G3P2I6 (EF-hand domain-containing protein), Gasterosteus aculeatus

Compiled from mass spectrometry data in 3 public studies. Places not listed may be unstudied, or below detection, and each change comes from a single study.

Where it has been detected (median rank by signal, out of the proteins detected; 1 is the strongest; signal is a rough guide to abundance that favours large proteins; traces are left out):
  gill — rank 95 of 1200 (1 study)
  body cavity fluid — rank 72 of 150 (1 study)
  body cavity fluid (Gasterosteus aculeatus with Schistocephalus solidus) — rank 90 of 180 (1 study)
  liver — rank 440 of 710 (1 study)